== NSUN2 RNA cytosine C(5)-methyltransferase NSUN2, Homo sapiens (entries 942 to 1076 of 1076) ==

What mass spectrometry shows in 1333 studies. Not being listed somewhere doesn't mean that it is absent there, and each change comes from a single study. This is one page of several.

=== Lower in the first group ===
NP-40-soluble proteins of human K562 cells | heat shock (0 h recovery) vs mock shock | 1.5× (n=3)
NP-40-soluble proteins of human K562 cells | heat shock (1 h recovery) vs mock shock | 1.4× (n=3)
NP-40-soluble proteins of human K562 cells | heat shock (2 h recovery) vs mock shock | 1.4× (n=3)
NP-40-soluble proteins of human K562 cells | heat shock (3 h recovery) vs mock shock | 1.4× (n=3)
lysosomes isolated by Lyso-IP from human K562 CRISPRi cells (total lysosomal extract) | ATP6V1E1 knockdown vs non-targeting control | 1.5× (n=3)
human LUHMES cells differentiated towards neurons in culture | day 15 of differentiation vs day 0, wild type | 2.1× (n=3)
human MDA-MB-231 breast cancer cells | palbociclib (7 days) vs DMSO, in serum-containing medium | 1.5× (n=2)
human MDA-MB-231 breast cancer cells | palbociclib (7 days) vs DMSO, serum-free medium for the last 24 h | 1.3× (n=3)
human MDA-MB-231 breast cancer cells | wild-type CXCR4 overexpression vs control | 3× (n=3)
neural progenitor cells differentiated from human induced pluripotent stem cells vs human induced pluripotent stem cells | neural progenitor cells vs pluripotent stem cells | 2.7× (n=6)
3D neural stem cell spheroids derived from human SBAD2 iPSCs by neural induction vs human SBAD2 induced pluripotent stem cells | day 21 neural stem cells vs day 0 iPSCs | 1.8× (n=5)
human ReNcell neural stem cells differentiated into neurons | day 3 vs day 0 of neuronal induction, 2D culture | 1.3× (n=2)
human ReNcell neural stem cells differentiated into neurons | day 8 vs day 0 of neuronal induction, 2D culture | 1.6× (n=2)
human ReNcell neural stem cells differentiated into neurons | day 18 vs day 0 of neuronal induction, 2D culture | 1.6× (n=2)
human ReNcell neural stem cells differentiated into neurons | day 3 vs day 0 of neuronal induction, 3D culture | 1.3× (n=2)
DNA-cross-linked proteins purified (PxP) from human RPE1 cells | 6 h recovery vs no recovery after 1.75 mM formaldehyde, wild type | 2.5× (n=3)
full-thickness skin biopsies from leg wounds of healthy older adults | 2 days after wounding vs 1 day after wounding | 1.4× (n=14)
full-thickness skin biopsies from leg wounds of healthy older adults | 7 days after wounding vs 1 day after wounding | 1.4× (n=14)
human SUM159 breast cancer cells | MZ1-resistant vs parental | 1.5× (n=4)
culture supernatant of human THP-1 cells | TNF plus cycloheximide (4 h) vs before treatment | 4.3× (n=4)
culture supernatant of human THP-1 cells | TNF plus cycloheximide (24 h) vs before treatment | quantified only in 0 h (n=4)

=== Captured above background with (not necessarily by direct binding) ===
anti-HA pull-downs from human A549 cells expressing HA-tagged viral proteins | HA-SARS-CoV ORF9b pull-down vs control pull-down | 2.7× (n=4)
immunoprecipitates from human chronic lymphocytic leukemia cells vs immunoprecipitates from human B-cell lysates | TCL1A antibody pull-down vs IgG isotype control | 3.7× (n=3)
RNA pull-downs from nuclear extract of human cultured cells | AMANZI G RNA pull-down vs sense control RNA pull-down | 5.4× (n=3)
Sid-bait resin pull-downs from human cultured cells | Sid bait pull-down vs resin without bait, untreated cells | quantified only in untreated, Sid (n=3)
Sid-bait resin pull-downs from human cultured cells | Sid bait pull-down vs resin without bait, monensin-treated cells | quantified only in monensin, Sid (n=3)
anti-CK1α immunoprecipitates from human cultured cells | wild-type (0 h) CK1α pull-down vs CK1α knockout | 2× (n=4)
streptavidin BioID pull-downs from human HEK293 T-REx Flp-In cells | BirA*-METTL16 (N-terminal) pull-down vs NLS-BirA* | 2.2× (n=3)
tagged-bait pull-downs from human Flp-In T-REx 293 cells | ADAR1 p150 EAA mutant bait vs GFP control bait, no interferon | 3.3× (n=3)
BioID proximity-labeling pull-downs from human Flp-In T-REx 293 cells | BirA-ADAR1 p110 EAA mutant vs BirA-GFP, untreated | quantified only in p110 EAA untreated (n=3)
BioID proximity-labeling pull-downs from human Flp-In T-REx 293 cells | BirA-ADAR1 p110 EAA mutant vs BirA-GFP, both interferon alpha 2a treated | quantified only in p110 EAA IFN (n=3)
lncRNA RAP-MS pull-downs from human foreskin fibroblasts lytically infected with HCMV Toledo | RNA4.9 sense probe vs antisense probe | quantified only in RNA4.9 sense (n=2)
anti-DDX5 immunoprecipitates from human HCT116 cells | DDX5 IP vs IgG IP, mock-infected | quantified only in Mock DDX5 (n=2)
anti-DDX5 immunoprecipitates from human HCT116 cells | DDX5 IP vs IgG IP, SINV-infected | quantified only in SINV DDX5 (n=3)
Strep-tag pull-downs from human HEK293 cells | One-STrEP-LGP2 pull-down vs One-STrEP-Cherry pull-down | quantified only in LGP2 bait (n=3)
StrepTactin pull-downs from human HEK293 Flp-In T-REx cells | wild-type FUBI-eS30-StHA pull-down vs HASt-GFP pull-down | quantified only in FUBI-eS30 WT (n=3)
StrepTactin pull-downs from human HEK293 Flp-In T-REx cells | G73,74A FUBI-eS30-StHA pull-down vs HASt-GFP pull-down | quantified only in G73,74A mutant (n=3)
StrepTactin pull-downs from human HEK293 Flp-In T-REx cells | G74V FUBI-eS30-StHA pull-down vs HASt-GFP pull-down | quantified only in G74V mutant (n=3)
streptavidin pull-downs of biotinylated proteins from human HEK293 Flp-In T-REx cells expressing Myc-UltraID constructs | full-length RNPS1-UltraID vs NLS-UltraID control | 6.6× (n=4)
anti-FLAG pull-downs from human HEK293 cells stably expressing FLAG-HA-tagged proteins | KAT6A wild-type pull-down vs GFP alone | quantified only in KAT6A wild-type (n=2)
anti-FLAG pull-downs from human HEK293 cells stably expressing FLAG-HA-tagged proteins | KAT6A WH1 KQ-AA mutant pull-down vs GFP alone | quantified only in KAT6A WH1 mutant (n=3)
anti-FLAG pull-downs from human Flp-In T-REx HEK-293 cells expressing BirA-FLAG-GATAD1 | wild-type GATAD1 pull-down vs non-induced control | 2.3× (n=3)
anti-ADAR1 pull-downs from human Flp-In T-REx 293 cells vs anti-IgG pull-downs from human Flp-In T-REx 293 cells | anti-ADAR1 IP vs IgG IP | quantified only in ADAR1 IP (n=6)
GFP-Trap pull-downs from nuclear-enriched extracts of human HEK293 Flp-In T-REx cells | eGFP-FAN1 pull-down vs parental cells without GFP-FAN1 | 9.3× (n=4)
pull-downs with recombinant AMP-Rlig1 from lysates of human HEK293 Rlig1-knockout cells vs pull-downs with beads alone from lysates of human HEK293 Rlig1-knockout cells | AMP-Rlig1 pull-down vs bead control, unstressed cells | 24× (n=3)
pull-downs with recombinant K57A-Rlig1 from lysates of human HEK293 Rlig1-knockout cells vs pull-downs with beads alone from lysates of human HEK293 Rlig1-knockout cells | K57A-Rlig1 pull-down vs bead control, unstressed cells | 4.1× (n=3)
pull-downs with recombinant AMP-Rlig1 from lysates of human HEK293 Rlig1-knockout cells vs pull-downs with beads alone from lysates of human HEK293 Rlig1-knockout cells | AMP-Rlig1 pull-down vs bead control, menadione-treated cells | 10× (n=3)
pull-downs with recombinant K57A-Rlig1 from lysates of human HEK293 Rlig1-knockout cells vs pull-downs with beads alone from lysates of human HEK293 Rlig1-knockout cells | K57A-Rlig1 pull-down vs bead control, menadione-treated cells | 3.5× (n=3)
anti-Flag pull-downs from human HEK293 cells stably expressing Flag vector or Flag-GNL3 | Flag-GNL3 pull-down vs Flag vector control pull-down | 3.8× (n=3)
anti-HA immunoprecipitates from human HEK293 Flp-In T-REx FAM136A knockout cells grown on glucose | HA-CCDC127 pull-down vs mock, both in FAM136A knockout cells | 3.9× (n=4)
immunoprecipitates from Dicer-knockout HEK293T cells stably expressing FLAG-HA-tagged human DICER | anti-HA DICER IP vs anti-MYC control IP, both mock-infected | 7.8× (n=3, technical repeats)
anti-GFP chromatin pull-downs from human HEK293T cells with doxycycline-induced GFP-tagged protein | ZBTB11-GFP pull-down vs GFP alone | quantified only in ZBTB11-GFP (n=2)
anti-GFP chromatin pull-downs from human HEK293T cells with doxycycline-induced GFP-tagged protein | ZBTB7A-GFP pull-down vs GFP alone | quantified only in ZBTB7A-GFP (n=2)
anti-GFP pull-downs from human HEK293T cells transiently expressing split-Venus fragments | FAM134C homodimer pull-down vs Venus fragments alone | 2.7× (n=3)
pull-downs of SFB-tagged proteins from human HEK293T cells | SFB-FAM134B pull-down vs SFB-empty pull-down, both with non-targeting siRNA | 2× (n=3)
anti-HA pull-downs from human HEK293T cells | HA-NS1 (F103/M106, G184) pull-down vs untransfected control | 6.6× (n=4)
anti-HA pull-downs from human HEK293T cells | full-length HA-NS1 (PR8, S103/I106, G184) pull-down vs untransfected control | 4.6× (n=4)
anti-His magnetic bead pull-downs from lysates of human Huh7 cells | His-VHHp62 pull-down vs beads without VHHp62 | 8.4× (n=3)
RIME pull-downs from human MCF7 cells | anti-ER pull-down vs rabbit IgG, both Nutlin-treated | 2.8× (n=4)
RNA pull-downs from differentiated primary human skeletal muscle myotubes | TMEM9B-AS1 RNA pull-down vs negative control RNA pull-down | quantified only in TMEM9B-AS1 RNA (n=3)
anti-CHD1 RIME pull-downs of cross-linked chromatin from human prostate cancer cells vs anti-IgG RIME pull-downs of cross-linked chromatin from human prostate cancer cells | CHD1 pull-down vs IgG control | quantified only in CHD1 IP (n=2)
anti-RFP pull-downs from human SH-SY5Y cells expressing ORF57::mCherry vs anti-RFP pull-downs from human SH-SY5Y cells expressing mCherry | ORF57::mCherry pull-down vs mCherry alone, untreated | 2.2× (n=4)
anti-RFP pull-downs from human SH-SY5Y cells expressing ORF57::mCherry vs anti-RFP pull-downs from human SH-SY5Y cells expressing mCherry | ORF57::mCherry pull-down vs mCherry alone, both with 300 µM sodium arsenite for 90 min | 2.3× (n=4)
anti-telomere-factor ChIP pull-downs of crosslinked chromatin from human U2OS cells | TRF2 ChIP vs IgG ChIP | 6.6× (n=4)
anti-telomere-factor ChIP pull-downs of crosslinked chromatin from human U2OS cells | ZBTB48 ChIP vs IgG ChIP | 2.7× (n=4)
anti-TRF2 ChIP from crosslinked human U2OS cells vs anti-IgG ChIP from crosslinked human U2OS cells | TRF2 ChIP vs IgG ChIP | 4.3× (n=4)
anti-ARID1A co-immunoprecipitations from human UROtsa urothelial cells | ARID1A antibody pull-down vs IgG control | 2.7× (n=3)

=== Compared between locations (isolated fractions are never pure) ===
Homo sapiens | embryonal carcinoma cells vs foreskin fibroblasts | 13× higher (n=3)
Homo sapiens A549 cells | late vs early endosomes, infected without amphotericin B | 1.7× lower (n=3)
Homo sapiens | cancer-associated fibroblasts vs cancer cell lines | 2.7× lower (n=3)
Homo sapiens cultured cells | nucleus vs cytoplasm in mock-infected cells | 1.6× lower (n=4)
conditioned medium of human DiFi colorectal cancer cells | exomeres vs extracellular vesicle pellet, 2D culture | quantified only in EV pellet 2D (n=3)
conditioned medium of human DiFi colorectal cancer cells | supermeres vs extracellular vesicle pellet, 2D culture | quantified only in EV pellet 2D (n=3)
conditioned medium of human DiFi colorectal cancer cells | supermeres vs extracellular vesicle pellet, 3D culture | quantified only in EV pellet 3D (n=3)
Homo sapiens | embryonic stem cells vs foreskin fibroblasts | 10× higher (n=3)
Homo sapiens | fibroblasts vs iPSCs | 1.7× lower (n=3)
Homo sapiens | foreskin fibroblasts vs H9 embryonic stem cells | 1.3× lower (n=3)
Homo sapiens | foreskin fibroblasts vs HS980 embryonic stem cells | 1.4× lower (n=3)
Homo sapiens foreskin fibroblasts | nuclear vs cytoplasmic fraction, mock-infected | 2.7× lower (n=3)
Homo sapiens | tumor cell regions vs cancer-associated fibroblast regions | quantified only in Tumor cells (n=3)
Homo sapiens | HCT116 vs HCT15 cells, both with BSA vehicle | 1.7× lower (n=6)
Homo sapiens | HT-29 cells vs iPSCs | 1.4× higher (n=3)
Homo sapiens | hiPS cells vs HEK293 cells, both carrying inducible KRAB-dCas9 | 1.7× lower (n=3)
Homo sapiens iPSC-derived cortical neurons | neurites vs somata, wild-type ZNF804A | 1.9× lower (n=5)
extracellular vesicles from conditioned medium of human Jurkat cells | 100,000 g pellet vs 10,000 g pellet | 1.6× lower (n=3)
Homo sapiens | KURAMOCHI vs CAOV3 cells | 1.6× lower (n=6)
sorted cells of the IDH1-mutant astrocytoma-derived line LGG275 after growth factor withdrawal | CD44-negative GLAST-negative oligodendrocyte-like cells vs CD44-positive GLAST-positive astrocyte-like cells | 1.8× higher (n=3)
Homo sapiens | liver sinusoidal endothelial cells vs hepatocytes | 2.8× higher (n=3)
Homo sapiens | low-density vs normal-density neutrophils, both from G-CSF-treated donors | 2.7× higher (n=6)
Homo sapiens | low-density vs normal-density neutrophils, both after surgery | 4.6× higher (n=4)
extracellular vesicles from human MDA-MB-231 breast cancer cells | MoVes vs small EVs | 1.6× lower (n=3)
Homo sapiens | monocytes vs CD8+ T cells | 1.9× lower (n=4)
human neural stem cells | nucleus vs whole cell input | 2.8× lower (n=4)
human neural stem cells | nucleus vs cytosol | 3× lower (n=4)
Homo sapiens | stroma vs tumor epithelium | 3.7× lower (n=15)
Homo sapiens | PC3 vs 22RV1 cells, both vehicle controls in full medium | 2.9× higher (n=2)
Homo sapiens | RKO cells vs iPSCs | 1.5× higher (n=3)
Homo sapiens | SCC-25 cells vs HSC-6 cells | 1.7× higher (n=3)
human SW480 colorectal cancer cells | small extracellular vesicles vs cell lysate | quantified only in SW480 lysate (n=3)
human SW620 colorectal cancer cells | small membrane-bound remnants vs cell lysate | quantified only in SW620 lysate (n=3)

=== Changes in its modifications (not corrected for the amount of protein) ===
K28 acetylation (Q08J23): human HAP1 cells | MS-275 (3 µM, 24 h) vs untreated | 1.4× lower (n=3)
K445 ubiquitination (GlyGly on lysine) (Q08J23): human cultured cells used for NOD2 signaling experiments, enriched for ubiquitin remnant peptides | treated vs untreated | 5.5× higher (n=4)
K640 ubiquitination (GlyGly-Lys) (Q08J23): human A549-ACE2 cells | SARS-CoV-2 infection (24 h) vs mock | quantified only in SARS-CoV-2 24 h (n=4)
K650 ubiquitination (GlyGly-Lys) (Q08J23): human A549-ACE2 cells | SARS-CoV-2 infection (24 h) vs mock | quantified only in SARS-CoV-2 24 h (n=4)
S232 phosphorylation (Q08J23): human MM.1S multiple myeloma cells | 18 nM carfilzomib (24 h) vs DMSO | 9.3× higher (n=3)
S452 and/or T453 phosphorylation (Q08J23): differentiated human SGBS adipocytes at day 12 | 2 µM rosiglitazone vs solvent control | 2.1× higher (n=4)
S456 phosphorylation (Q08J23): human 59M ovarian cancer cells | CT45 siRNA vs control siRNA, untreated | 1.5× lower (n=4)
S456 phosphorylation (Q08J23): human 59M ovarian cancer cells | CT45 siRNA vs control siRNA, carboplatin | 1.6× lower (n=4)
S456 phosphorylation (Q08J23): human retinal pigment epithelial cells | okadaic acid vs untreated | 1.3× lower (n=3)
S456 phosphorylation (Q08J23): human RPE1 epithelial cells | DYRK1B-SFB overexpression (doxycycline, 36 h) vs DYRK1B control line | 1.4× higher (n=2)
S456 phosphorylation (Q08J23): human RPE-1 retinal pigment epithelial cells | kinase-dead DYRK1A(K188R)-SFB vs wild-type DYRK1A-SFB overexpression | 1.7× higher (n=4)
S456 phosphorylation (Q08J23): differentiated human SGBS adipocytes at day 12 | 2 µM rosiglitazone vs solvent control | 3.6× higher (n=4)
S456 phosphorylation (Q08J23): CMAS knockout THP-1 macrophages stimulated with LPS | lipid-tethered Siglec-9 glycopolypeptide vs vehicle, both with LPS for 5 min | 1.3× higher (n=3)
S473 phosphorylation (Q08J23): human BL-2 Burkitt lymphoma cells | 30 min anti-IgM stimulation vs unstimulated, both with DMSO solvent | 1.5× higher (n=2)
S473 phosphorylation (Q08J23): human DLD-1 cells | 10% serum (10 min) vs untreated | 2.3× higher (n=4)
S473 phosphorylation (Q08J23): human SW-480 colorectal adenocarcinoma cells | LB-100 (4 µM, 12 h) vs untreated | 1.6× higher (n=4)
S473 phosphorylation (Q08J23): human U251 glioblastoma cells | 10 µM ALGERNON (72 h) vs untreated | 1.7× higher (n=4)
S593 phosphorylation (Q08J23): human liver cancer cells | PIM3 overexpression vs control | 1.8× higher (n=3)
S593 phosphorylation (Q08J23): human MIA PaCa-2 pancreatic cancer cells | MRTX1257 (24 h) vs DMSO | 1.4× higher (n=4)
S593 phosphorylation (Q08J23): human OVCAR5 ovarian cancer cells | cisplatin for 24 h vs untreated, V5 control cells | 1.9× higher (n=4)
S593 phosphorylation (Q08J23): human pancreatic ductal adenocarcinoma cells | copanlisib (24 h) vs vehicle control (24 h) | 1.7× higher (n=3)
S593 phosphorylation (Q08J23): human pancreatic ductal adenocarcinoma cells | copanlisib plus subasumstat (24 h) vs vehicle control (24 h) | 1.7× higher (n=3)
S642 phosphorylation (Q08J23): human retinal pigment epithelial cells | USP7 inhibitor (2 h) vs untreated | 3.2× higher (n=3)
S642 phosphorylation (Q08J23): human retinal pigment epithelial cells | USP7 inhibitor (4 h) vs untreated | 3.8× higher (n=2)
S743 phosphorylation (Q08J23): human liver cancer cells | PIM3 overexpression vs control | 7× lower (n=3)
S743 phosphorylation (Q08J23): human retinal pigment epithelial cells | USP7 inhibitor (2 h) vs untreated | 1.4× lower (n=3)
S743 phosphorylation (Q08J23): human retinal pigment epithelial cells | USP7 inhibitor (4 h) vs untreated | 1.4× lower (n=2)
S751 phosphorylation (Q08J23): human HepG2 cells | 10% serum (10 min) vs untreated | 5.4× higher (n=4)
S751 phosphorylation (Q08J23): human retinal pigment epithelial cells | USP7 inhibitor (2 h) vs untreated | 1.5× lower (n=3)
S751 phosphorylation (Q08J23): human retinal pigment epithelial cells | USP7 inhibitor (4 h) vs untreated | 1.5× lower (n=2)
S751 phosphorylation (Q08J23): human SW837 colorectal cancer cells | MRTX1257 (24 h) vs DMSO | 1.3× higher (n=4)
S751 phosphorylation (Q08J23): human SW837 colorectal cancer cells | MRTX1257 (72 h) vs DMSO | 1.5× higher (n=4)
T276 phosphorylation (Q08J23): human MM.1S multiple myeloma cells | 18 nM carfilzomib (24 h) vs DMSO | 27× higher (n=3)
T276 phosphorylation (Q08J23): human pancreatic ductal adenocarcinoma cells | copanlisib (24 h) vs vehicle control (24 h) | 1.7× higher (n=3)
T276 phosphorylation (Q08J23): human pancreatic ductal adenocarcinoma cells | copanlisib plus subasumstat (24 h) vs vehicle control (24 h) | 1.8× higher (n=3)